## Homo sapiens OTUD7A (OTU domain-containing protein 7A)

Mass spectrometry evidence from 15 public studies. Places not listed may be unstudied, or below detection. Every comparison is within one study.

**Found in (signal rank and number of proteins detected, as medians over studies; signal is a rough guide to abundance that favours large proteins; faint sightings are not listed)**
  decidua [rank 400 of 1900 (1 study)]
  iPSC-derived neural stem cells (Homo sapiens with Zika virus) [rank 470 of 1500 (1 study)]
  iPSC-derived neural stem cells (Homo sapiens with Dengue virus) [rank 640 of 1500 (1 study)]
  iPSC-derived neural stem cells [rank 640 of 1500 (1 study)]
  prefrontal cortex [rank 3200 of 8500 (1 study)]
  medulloblastoma [rank 3000 of 7200 (1 study)]
  Flp-In T-REx 293 cells [rank 4400 of 8300 (1 study)]
  induced neurons [rank 4600 of 8000 (2 studies, 2600 to 6600)]
  SH-SY5Y cells [rank 5200 of 9000 (2 studies, 4800 to 5600)]
  hippocampal graft (Homo sapiens with Mus musculus) [rank 5000 of 7600 (1 study)]
  white matter [rank 4800 of 6900 (1 study)]
  Mast97 cells [rank 5500 of 8700 (1 study)]
  KCNR cells [rank 5500 of 8700 (1 study)]
  MAST109 cells [rank 5600 of 8700 (1 study)]

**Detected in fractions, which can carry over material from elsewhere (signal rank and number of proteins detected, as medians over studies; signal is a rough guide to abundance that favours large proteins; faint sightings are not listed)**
  brain white matter, myelin [rank 1300 of 4600 (1 study)]

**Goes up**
  human hiPSC-derived Ngn2-induced neurons vs human hiPSCs | Ngn2-induced neurons (18 days) vs hiPSCs | 5.9-fold (n=2)
  H9 human embryonic stem cells differentiating into induced neurons by NGN2 induction | day 1 vs day 0 of neuronal differentiation | 1.4-fold (n=2)
  H9 human embryonic stem cells differentiating into induced neurons by NGN2 induction | day 2 vs day 0 of neuronal differentiation | 2.1-fold (n=2)
  H9 human embryonic stem cells differentiating into induced neurons by NGN2 induction | day 4 vs day 0 of neuronal differentiation | 2.5-fold (n=2)
  H9 human embryonic stem cells differentiating into induced neurons by NGN2 induction | day 6 vs day 0 of neuronal differentiation | 2.5-fold (n=2); this study has 3 more such comparisons
  human iPSC-derived cells carrying doxycycline-inducible NGN2, cultured feeder-free | day 7 of neuronal induction vs undifferentiated iPSCs | quantified only in Day 7 neurons (n=3)
  human iPSC-derived cells carrying doxycycline-inducible NGN2, cultured feeder-free | day 14 of neuronal induction vs undifferentiated iPSCs | quantified only in Day 14 neurons (n=3)
  tissue-engineered human veins | reconditioning with whole blood vs decellularized | 2.8-fold (n=15)

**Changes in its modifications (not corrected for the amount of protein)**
  S726 phosphorylation (Q8TE49): human pluripotent stem cells differentiating into cerebral organoids | 4 days vs 0 min of differentiation | 1.7-fold lower (n=4)
  S744 phosphorylation (Q8TE49): human pluripotent stem cells differentiating into cerebral organoids | 4 days vs 0 min of differentiation | 1.8-fold lower (n=4)
  T822 phosphorylation (Q8TE49): human pluripotent stem cells differentiating into cerebral organoids | 8 days vs 0 min of differentiation | 1.7-fold higher (n=4)